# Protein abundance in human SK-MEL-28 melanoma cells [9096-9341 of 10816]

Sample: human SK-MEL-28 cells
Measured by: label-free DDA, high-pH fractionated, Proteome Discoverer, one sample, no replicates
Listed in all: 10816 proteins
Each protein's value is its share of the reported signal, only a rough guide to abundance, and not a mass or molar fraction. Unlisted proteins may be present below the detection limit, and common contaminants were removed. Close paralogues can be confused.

9096. HEMK1 – MTRF1L release factor glutamine methyltransferase [Q9Y5R4]	0.83 ppm
9097. GSTA4 – Glutathione S-transferase A4 [O15217]	0.83 ppm
9098. FOXA1 – Hepatocyte nuclear factor 3-alpha [P55317]	0.83 ppm
9099. PRIMPOL – DNA-directed primase/polymerase protein [Q96LW4]	0.82 ppm
9100. RUNX1T1 – Protein CBFA2T1 [Q06455]	0.82 ppm
9101. IFIT2 – Interferon-induced protein with tetratricopeptide repeats 2 [P09913]	0.82 ppm
9102. TAF1D – TATA box-binding protein-associated factor RNA polymerase I subunit D [Q9H5J8]	0.82 ppm
9103. ERC2 – ERC protein 2 [O15083]	0.82 ppm
9104. MFSD9 – Major facilitator superfamily domain-containing protein 9 [Q8NBP5]	0.82 ppm
9105. PTPN21 – Tyrosine-protein phosphatase non-receptor type 21 [Q16825]	0.82 ppm
9106. PANK1 – Pantothenate kinase 1 [Q8TE04]	0.81 ppm
9107. PARD3B – Partitioning defective 3 homolog B [Q8TEW8]	0.81 ppm
9108. ATP1A2 – Sodium/potassium-transporting ATPase subunit alpha-2 [P50993]	0.81 ppm
9109. HOXA10 – Homeobox protein Hox-A10 [P31260]	0.81 ppm
9110. ZNF562 – Zinc finger protein 562 [Q6V9R5]	0.81 ppm
9111. LIMS2 – LIM and senescent cell antigen-like-containing domain protein 2 [Q7Z4I7]	0.81 ppm
9112. PIGW – Glucosaminyl-phosphatidylinositol-acyltransferase PIGW [Q7Z7B1]	0.81 ppm
9113. MEX3A – RNA-binding protein MEX3A [A1L020]	0.81 ppm
9114. SEMA3A – Semaphorin-3A [Q14563]	0.81 ppm
9115. DCUN1D2 – DCN1-like protein 2 [Q6PH85]	0.81 ppm
9116. BTBD10 – BTB/POZ domain-containing protein 10 [Q9BSF8]	0.81 ppm
9117. MROH6 – Maestro heat-like repeat-containing protein family member 6 [A6NGR9]	0.81 ppm
9118. CA9 – Carbonic anhydrase 9 [Q16790]	0.8 ppm
9119. COX19 – Cytochrome c oxidase assembly protein COX19 [Q49B96]	0.8 ppm
9120. CCDC92 – Coiled-coil domain-containing protein 92 [Q53HC0]	0.8 ppm
9121. PLEKHG1 – Pleckstrin homology domain-containing family G member 1 [Q9ULL1]	0.8 ppm
9122. DMTN – Dematin [Q08495]	0.8 ppm
9123. CARMIL2 – Capping protein, Arp2/3 and myosin-I linker protein 2 [Q6F5E8]	0.8 ppm
9124. SEC14L4 – SEC14-like protein 4 [Q9UDX3]	0.8 ppm
9125. HSD17B2 – 17-beta-hydroxysteroid dehydrogenase type 2 [P37059]	0.8 ppm
9126. SERPING1 – Plasma protease C1 inhibitor [P05155]	0.8 ppm
9127. WSB2 – WD repeat and SOCS box-containing protein 2 [Q9NYS7]	0.8 ppm
9128. ZNF90 – Zinc finger protein 90 [Q03938]	0.8 ppm
9129. RIT1 – GTP-binding protein Rit1 [Q92963]	0.8 ppm
9130. JMJD8 – JmjC domain-containing protein 8 [Q96S16]	0.8 ppm
9131. PAX9 – Paired box protein Pax-9 [P55771]	0.8 ppm
9132. DNM1 – Dynamin-1 [Q05193]	0.79 ppm
9133. USP46 – Ubiquitin carboxyl-terminal hydrolase 46 [P62068]	0.79 ppm
9134. AFMID – Kynurenine formamidase [Q63HM1]	0.79 ppm
9135. TRIM68 – E3 ubiquitin-protein ligase TRIM68 [Q6AZZ1]	0.79 ppm
9136. ZNF597 – Zinc finger protein 597 [Q96LX8]	0.79 ppm
9137. UBB – Polyubiquitin-B [P0CG47]	0.79 ppm
9138. PRRG1 – Transmembrane gamma-carboxyglutamic acid protein 1 [O14668]	0.79 ppm
9139. FAT2 – Protocadherin Fat 2 [Q9NYQ8]	0.79 ppm
9140. ANAPC16 – Anaphase-promoting complex subunit 16 [Q96DE5]	0.79 ppm
9141. THAP3 – THAP domain-containing protein 3 [Q8WTV1]	0.79 ppm
9142. BAMBI – BMP and activin membrane-bound inhibitor homolog [Q13145]	0.79 ppm
9143. NPHP1 – Nephrocystin-1 [O15259]	0.78 ppm
9144. GPM6B – Neuronal membrane glycoprotein M6-b [Q13491]	0.78 ppm
9145. HOXA13 – Homeobox protein Hox-A13 [P31271]	0.78 ppm
9146. RFX3 – Transcription factor RFX3 [P48380]	0.78 ppm
9147. CEP63 – Centrosomal protein of 63 kDa [Q96MT8]	0.78 ppm
9148. AKAP7 – A-kinase anchor protein 7 isoform gamma [Q9P0M2]	0.78 ppm
9149. DNAJC18 – DnaJ homolog subfamily C member 18 [Q9H819]	0.78 ppm
9150. PAQR4 – Progestin and adipoQ receptor family member 4 [Q8N4S7]	0.78 ppm
9151. MBLAC1 – Metallo-beta-lactamase domain-containing protein 1 [A4D2B0]	0.78 ppm
9152. BMP1 – Bone morphogenetic protein 1 [P13497]	0.78 ppm
9153. LARGE2 – Xylosyl- and glucuronyltransferase LARGE2 [Q8N3Y3]	0.78 ppm
9154. SPSB1 – SPRY domain-containing SOCS box protein 1 [Q96BD6]	0.77 ppm
9155. ANKRD36C – Ankyrin repeat domain-containing protein 36C [Q5JPF3]	0.77 ppm
9156. TRIM37 – E3 ubiquitin-protein ligase TRIM37 [O94972]	0.77 ppm
9157. DYNC2I1 – Cytoplasmic dynein 2 intermediate chain 1 [Q8WVS4]	0.77 ppm
9158. ZNF587 – Zinc finger protein 587 [Q96SQ5]	0.77 ppm
9159. ZNF112 – Zinc finger protein 112 [Q9UJU3]	0.77 ppm
9160. MFSD14B – Hippocampus abundant transcript-like protein 1 [Q5SR56]	0.77 ppm
9161. LYSET – Lysosomal enzyme trafficking factor [Q8N6I4]	0.77 ppm
9162. H2AX – Histone H2AX [P16104]	0.77 ppm
9163. ROBO2 – Roundabout homolog 2 [Q9HCK4]	0.76 ppm
9164. ST6GALNAC4 – Alpha-N-acetyl-neuraminyl-2,3-beta-galactosyl-1,3-N-acetyl-galactosaminide alpha-2,6-sialyltransferase [Q9H4F1]	0.76 ppm
9165. LIPG – Endothelial lipase [Q9Y5X9]	0.76 ppm
9166. PRKAG2 – 5'-AMP-activated protein kinase subunit gamma-2 [Q9UGJ0]	0.76 ppm
9167. CDC25A – M-phase inducer phosphatase 1 [P30304]	0.76 ppm
9168. SLC35E2B – Solute carrier family 35 member E2B [P0CK96]	0.76 ppm
9169. RAD9A – Cell cycle checkpoint control protein RAD9A [Q99638]	0.76 ppm
9170. POLQ – DNA polymerase theta [O75417]	0.76 ppm
9171. ANOS1 – Anosmin-1 [P23352]	0.76 ppm
9172. FAM168B – Myelin-associated neurite-outgrowth inhibitor [A1KXE4]	0.76 ppm
9173. FICD – Protein adenylyltransferase FICD [Q9BVA6]	0.76 ppm
9174. PCSK6 – Proprotein convertase subtilisin/kexin type 6 [P29122]	0.75 ppm
9175. RANBP17 – Ran-binding protein 17 [Q9H2T7]	0.75 ppm
9176. ZBTB44 – Zinc finger and BTB domain-containing protein 44 [Q8NCP5]	0.75 ppm
9177. MIIP – Migration and invasion-inhibitory protein [Q5JXC2]	0.75 ppm
9178. FILIP1L – Filamin A-interacting protein 1-like [Q4L180]	0.75 ppm
9179. TCF19 – Transcription factor 19 [Q9Y242]	0.75 ppm
9180. PXMP4 – Peroxisomal membrane protein 4 [Q9Y6I8]	0.75 ppm
9181. DDX43 – Probable ATP-dependent RNA helicase DDX43 [Q9NXZ2]	0.75 ppm
9182. SYT12 – Synaptotagmin-12 [Q8IV01]	0.75 ppm
9183. DNAJC30 – DnaJ homolog subfamily C member 30, mitochondrial [Q96LL9]	0.75 ppm
9184. DBNDD1 – Dysbindin domain-containing protein 1 [Q9H9R9]	0.75 ppm
9185. ZDHHC4 – Palmitoyltransferase ZDHHC4 [Q9NPG8]	0.75 ppm
9186. PALMD – Palmdelphin [Q9NP74]	0.75 ppm
9187. TBX18 – T-box transcription factor TBX18 [O95935]	0.74 ppm
9188. H1-3 – Histone H1.3 [P16402]	0.74 ppm
9189. YAF2 – YY1-associated factor 2 [Q8IY57]	0.74 ppm
9190. CREB5 – Cyclic AMP-responsive element-binding protein 5 [Q02930]	0.74 ppm
9191. CDKN1A – Cyclin-dependent kinase inhibitor 1 [P38936]	0.74 ppm
9192. RNF19A – E3 ubiquitin-protein ligase RNF19A [Q9NV58]	0.74 ppm
9193. ZNF319 – Zinc finger protein 319 [Q9P2F9]	0.74 ppm
9194. SGK2 – Serine/threonine-protein kinase Sgk2 [Q9HBY8]	0.74 ppm
9195. TMEM39B – Transmembrane protein 39B [Q9GZU3]	0.74 ppm
9196. ZNF689 – Zinc finger protein 689 [Q96CS4]	0.74 ppm
9197. NR5A2 – Nuclear receptor subfamily 5 group A member 2 [O00482]	0.74 ppm
9198. FAP – Prolyl endopeptidase FAP [Q12884]	0.74 ppm
9199. DUS4L – tRNA-dihydrouridine(20a/20b) synthase [NAD(P)+]-like [O95620]	0.74 ppm
9200. CEP162 – Centrosomal protein of 162 kDa [Q5TB80]	0.74 ppm
9201. CTSV – Cathepsin L2 [O60911]	0.73 ppm
9202. SEC61A2 – Protein transport protein Sec61 subunit alpha isoform 2 [Q9H9S3]	0.73 ppm
9203. ZNF219 – Zinc finger protein 219 [Q9P2Y4]	0.73 ppm
9204. TIGD2 – Tigger transposable element-derived protein 2 [Q4W5G0]	0.73 ppm
9205. BTN3A2 – Butyrophilin subfamily 3 member A2 [P78410]	0.73 ppm
9206. GPR155 – Lysosomal cholesterol signaling protein [Q7Z3F1]	0.73 ppm
9207. ZNF2 – Zinc finger protein 2 [Q9BSG1]	0.73 ppm
9208. NMRK1 – Nicotinamide riboside kinase 1 [Q9NWW6]	0.73 ppm
9209. CEP83 – Centrosomal protein of 83 kDa [Q9Y592]	0.73 ppm
9210. CDA – Cytidine deaminase [P32320]	0.72 ppm
9211. TUBD1 – Tubulin delta chain [Q9UJT1]	0.72 ppm
9212. PRUNE2 – Protein prune homolog 2 [Q8WUY3]	0.72 ppm
9213. ROMO1 – Reactive oxygen species modulator 1 [P60602]	0.72 ppm
9214. RFNG – Beta-1,3-N-acetylglucosaminyltransferase radical fringe [Q9Y644]	0.72 ppm
9215. PCDHGB5 – Protocadherin gamma-B5 [Q9Y5G0]	0.72 ppm
9216. DUSP22 – Dual specificity protein phosphatase 22 [Q9NRW4]	0.72 ppm
9217. ZNF350 – Zinc finger protein 350 [Q9GZX5]	0.72 ppm
9218. GPRC5A – Retinoic acid-induced protein 3 [Q8NFJ5]	0.72 ppm
9219. MYOM2 – Myomesin-2 [P54296]	0.72 ppm
9220. ZDHHC21 – Palmitoyltransferase ZDHHC21 [Q8IVQ6]	0.72 ppm
9221. PDGFC – Platelet-derived growth factor C [Q9NRA1]	0.72 ppm
9222. HOXB7 – Homeobox protein Hox-B7 [P09629]	0.72 ppm
9223. ZNF236 – Zinc finger protein 236 [Q9UL36]	0.72 ppm
9224. ALPP – Alkaline phosphatase, placental type [P05187]	0.72 ppm
9225. ANKRD30B – Ankyrin repeat domain-containing protein 30B [Q9BXX2]	0.72 ppm
9226. PLIN4 – Perilipin-4 [Q96Q06]	0.71 ppm
9227. MTCL3 – Microtubule cross-linking factor 3 [Q5TF21]	0.71 ppm
9228. SH3GL2 – Endophilin-A1 [Q99962]	0.71 ppm
9229. DLX5 – Homeobox protein DLX-5 [P56178]	0.71 ppm
9230. KLHL24 – Kelch-like protein 24 [Q6TFL4]	0.71 ppm
9231. CCNC – Cyclin-C [P24863]	0.71 ppm
9232. ABHD17C – Alpha/beta hydrolase domain-containing protein 17C [Q6PCB6]	0.71 ppm
9233. PCDHB2 – Protocadherin beta-2 [Q9Y5E7]	0.71 ppm
9234. NEK3 – Serine/threonine-protein kinase Nek3 [P51956]	0.71 ppm
9235. ALX1 – ALX homeobox protein 1 [Q15699]	0.71 ppm
9236. ARSK – Arylsulfatase K [Q6UWY0]	0.71 ppm
9237. RNF111 – E3 ubiquitin-protein ligase Arkadia [Q6ZNA4]	0.71 ppm
9238. CLDN3 – Claudin-3 [O15551]	0.71 ppm
9239. STK40 – Serine/threonine-protein kinase 40 [Q8N2I9]	0.71 ppm
9240. ZDHHC14 – Palmitoyltransferase ZDHHC14 [Q8IZN3]	0.71 ppm
9241. BFAR – Bifunctional apoptosis regulator [Q9NZS9]	0.7 ppm
9242. CDH6 – Cadherin-6 [P55285]	0.7 ppm
9243. ZNF391 – Zinc finger protein 391 [Q9UJN7]	0.7 ppm
9244. TAFAZZIN – Tafazzin [Q16635]	0.7 ppm
9245. ARMC7 – Armadillo repeat-containing protein 7 [Q9H6L4]	0.7 ppm
9246. ONECUT3 – One cut domain family member 3 [O60422]	0.7 ppm
9247. CDNF – Cerebral dopamine neurotrophic factor [Q49AH0]	0.7 ppm
9248. CDH19 – Cadherin-19 [Q9H159]	0.7 ppm
9249. RGPD2 – RANBP2-like and GRIP domain-containing protein 2 [P0DJD1]	0.7 ppm
9250. REV1 – DNA repair protein REV1 [Q9UBZ9]	0.69 ppm
9251. ZNF324B – Zinc finger protein 324B [Q6AW86]	0.69 ppm
9252. HSPB6 – Heat shock protein beta-6 [O14558]	0.69 ppm
9253. BTBD3 – BTB/POZ domain-containing protein 3 [Q9Y2F9]	0.69 ppm
9254. EXO5 – Exonuclease V [Q9H790]	0.69 ppm
9255. MAGED4 – Melanoma-associated antigen D4 [Q96JG8]	0.69 ppm
9256. SUSD5 – Sushi domain-containing protein 5 [O60279]	0.69 ppm
9257. MLLT6 – Protein AF-17 [P55198]	0.69 ppm
9258. ZNF525 – Zinc finger protein 525 [Q8N782]	0.69 ppm
9259. DDC – Aromatic-L-amino-acid decarboxylase [P20711]	0.69 ppm
9260. CYP1A1 – Cytochrome P450 1A1 [P04798]	0.69 ppm
9261. SLC9A7 – Sodium/hydrogen exchanger 7 [Q96T83]	0.69 ppm
9262. ADGRG2 – Adhesion G-protein coupled receptor G2 [Q8IZP9]	0.69 ppm
9263. CTNND2 – Catenin delta-2 [Q9UQB3]	0.69 ppm
9264. TC2N – Tandem C2 domains nuclear protein [Q8N9U0]	0.69 ppm
9265. UGT1A1 – UDP-glucuronosyltransferase 1A1 [P22309]	0.68 ppm
9266. PGBD5 – PiggyBac transposable element-derived protein 5 [Q8N414]	0.68 ppm
9267. ARHGAP44 – Rho GTPase-activating protein 44 [Q17R89]	0.68 ppm
9268. GFPT2 – Glutamine--fructose-6-phosphate aminotransferase [isomerizing] 2 [O94808]	0.68 ppm
9269. HOXB4 – Homeobox protein Hox-B4 [P17483]	0.68 ppm
9270. ARAP3 – Arf-GAP with Rho-GAP domain, ANK repeat and PH domain-containing protein 3 [Q8WWN8]	0.68 ppm
9271. TIAM2 – Rho guanine nucleotide exchange factor TIAM2 [Q8IVF5]	0.68 ppm
9272. PRTFDC1 – Phosphoribosyltransferase domain-containing protein 1 [Q9NRG1]	0.68 ppm
9273. ZBTB45 – Zinc finger and BTB domain-containing protein 45 [Q96K62]	0.68 ppm
9274. FIGN – Fidgetin [Q5HY92]	0.68 ppm
9275. RYK – Tyrosine-protein kinase RYK [P34925]	0.68 ppm
9276. MPPE1 – Metallophosphoesterase 1 [Q53F39]	0.68 ppm
9277. FBN2 – Fibrillin-2 [P35556]	0.68 ppm
9278. AMIGO2 – Amphoterin-induced protein 2 [Q86SJ2]	0.68 ppm
9279. NYNRIN – Protein NYNRIN [Q9P2P1]	0.68 ppm
9280. RGS20 – Regulator of G-protein signaling 20 [O76081]	0.67 ppm
9281. SYNE4 – Nesprin-4 [Q8N205]	0.67 ppm
9282. GALC – Galactocerebrosidase [P54803]	0.67 ppm
9283. VASN – Vasorin [Q6EMK4]	0.67 ppm
9284. FBXW7 – F-box/WD repeat-containing protein 7 [Q969H0]	0.67 ppm
9285. ACTN3 – Alpha-actinin-3 [Q08043]	0.67 ppm
9286. PABIR1 – PPP2R1A-PPP2R2A-interacting phosphatase regulator 1 [Q96E09]	0.67 ppm
9287. GNG4 – Guanine nucleotide-binding protein G(I)/G(S)/G(O) subunit gamma-4 [P50150]	0.67 ppm
9288. TRIB3 – Tribbles homolog 3 [Q96RU7]	0.67 ppm
9289. DCLRE1B – 5' exonuclease Apollo [Q9H816]	0.67 ppm
9290. ENC1 – Ectoderm-neural cortex protein 1 [O14682]	0.67 ppm
9291. RAB19 – Ras-related protein Rab-19 [A4D1S5]	0.67 ppm
9292. HOXD8 – Homeobox protein Hox-D8 [P13378]	0.67 ppm
9293. KCTD21 – BTB/POZ domain-containing protein KCTD21 [Q4G0X4]	0.67 ppm
9294. DYRK1B – Dual specificity tyrosine-phosphorylation-regulated kinase 1B [Q9Y463]	0.67 ppm
9295. MIDN – Midnolin [Q504T8]	0.67 ppm
9296. BRSK1 – Serine/threonine-protein kinase BRSK1 [Q8TDC3]	0.66 ppm
9297. LBH – Protein LBH [Q53QV2]	0.66 ppm
9298. ZNF605 – Zinc finger protein 605 [Q86T29]	0.66 ppm
9299. KMT2E – Inactive histone-lysine N-methyltransferase 2E [Q8IZD2]	0.66 ppm
9300. RAB15 – Ras-related protein Rab-15 [P59190]	0.66 ppm
9301. ARHGEF3 – Rho guanine nucleotide exchange factor 3 [Q9NR81]	0.66 ppm
9302. SCUBE3 – Signal peptide, CUB and EGF-like domain-containing protein 3 [Q8IX30]	0.66 ppm
9303. CHIC2 – Cysteine-rich hydrophobic domain-containing protein 2 [Q9UKJ5]	0.66 ppm
9304. RGPD8 – RANBP2-like and GRIP domain-containing protein 8 [O14715]	0.66 ppm
9305. ME3 – NADP-dependent malic enzyme, mitochondrial [Q16798]	0.66 ppm
9306. FBXW2 – F-box/WD repeat-containing protein 2 [Q9UKT8]	0.66 ppm
9307. KIF26B – Kinesin-like protein KIF26B [Q2KJY2]	0.66 ppm
9308. COMTD1 – Catechol O-methyltransferase domain-containing protein 1 [Q86VU5]	0.66 ppm
9309. TMCC2 – Transmembrane and coiled-coil domains protein 2 [O75069]	0.66 ppm
9310. SLC46A1 – Proton-coupled folate transporter [Q96NT5]	0.66 ppm
9311. MST1 – Hepatocyte growth factor-like protein [P26927]	0.66 ppm
9312. BRME1 – Break repair meiotic recombinase recruitment factor 1 [Q0VDD7]	0.65 ppm
9313. HELQ – Helicase POLQ-like [Q8TDG4]	0.65 ppm
9314. PAH – Phenylalanine-4-hydroxylase [P00439]	0.65 ppm
9315. POLD4 – DNA polymerase delta subunit 4 [Q9HCU8]	0.65 ppm
9316. HOXB9 – Homeobox protein Hox-B9 [P17482]	0.65 ppm
9317. KLK5 – Kallikrein-5 [Q9Y337]	0.65 ppm
9318. TRIM39 – E3 ubiquitin-protein ligase TRIM39 [Q9HCM9]	0.65 ppm
9319. KBTBD8 – Kelch repeat and BTB domain-containing protein 8 [Q8NFY9]	0.65 ppm
9320. GINM1 – Glycoprotein integral membrane protein 1 [Q9NU53]	0.65 ppm
9321. GUCY1B1 – Guanylate cyclase soluble subunit beta-1 [Q02153]	0.65 ppm
9322. SALL3 – Sal-like protein 3 [Q9BXA9]	0.65 ppm
9323. M1AP – Meiosis 1 arrest protein [Q8TC57]	0.65 ppm
9324. PLEKHG6 – Pleckstrin homology domain-containing family G member 6 [Q3KR16]	0.65 ppm
9325. SPRY3 – Protein sprouty homolog 3 [O43610]	0.65 ppm
9326. WNT5B – Protein Wnt-5b [Q9H1J7]	0.64 ppm
9327. PI15 – Peptidase inhibitor 15 [O43692]	0.64 ppm
9328. KCNN2 – Small conductance calcium-activated potassium channel protein 2 [Q9H2S1]	0.64 ppm
9329. TMPRSS2 – Transmembrane protease serine 2 [O15393]	0.64 ppm
9330. DEPDC1B – DEP domain-containing protein 1B [Q8WUY9]	0.64 ppm
9331. HDAC9 – Histone deacetylase 9 [Q9UKV0]	0.64 ppm
9332. CDO1 – Cysteine dioxygenase type 1 [Q16878]	0.64 ppm
9333. CAMTA2 – Calmodulin-binding transcription activator 2 [O94983]	0.64 ppm
9334. VGLL1 – Transcription cofactor vestigial-like protein 1 [Q99990]	0.64 ppm
9335. ERVMER34-1 – Endogenous retroviral envelope protein HEMO [Q9H9K5]	0.64 ppm
9336. TFF3 – Trefoil factor 3 [Q07654]	0.64 ppm
9337. CD302 – CD302 antigen [Q8IX05]	0.64 ppm
9338. TNFAIP8L3 – Tumor necrosis factor alpha-induced protein 8-like protein 3 [Q5GJ75]	0.64 ppm
9339. TTLL5 – Tubulin polyglutamylase TTLL5 [Q6EMB2]	0.64 ppm
9340. TNFRSF10A – Tumor necrosis factor receptor superfamily member 10A [O00220]	0.64 ppm
9341. LIN52 – Protein lin-52 homolog [Q52LA3]	0.64 ppm